Title: Tc00.1047053511229.110 – glycine--tRNA ligase in Trypanosoma cruzi [Q4D449]

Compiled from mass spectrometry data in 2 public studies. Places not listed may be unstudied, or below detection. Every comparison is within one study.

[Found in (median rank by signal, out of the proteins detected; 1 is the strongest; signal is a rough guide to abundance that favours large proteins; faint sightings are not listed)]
- amastigotes; no. 370 of 4700 (1 study)
- epimastigotes; no. 710 of 7500 (1 study)
- trypomastigotes; no. 500 of 3400 (1 study)
- cultured cells; no. 910 of 1900 (1 study)
- cultured cells; no. 920 of 1900 (1 study)